## Methyl beta-D-galactopyranoside

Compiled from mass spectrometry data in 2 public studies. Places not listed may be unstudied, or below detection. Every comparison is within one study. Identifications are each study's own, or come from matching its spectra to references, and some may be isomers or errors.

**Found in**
• feces (Homo sapiens)	1 study

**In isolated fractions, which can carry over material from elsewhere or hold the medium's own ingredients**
• leaf, apoplastic fluid (Arabidopsis thaliana)	1 study

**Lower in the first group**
• colorectal adenoma vs healthy controls — human feces — 1.9-fold (n=30)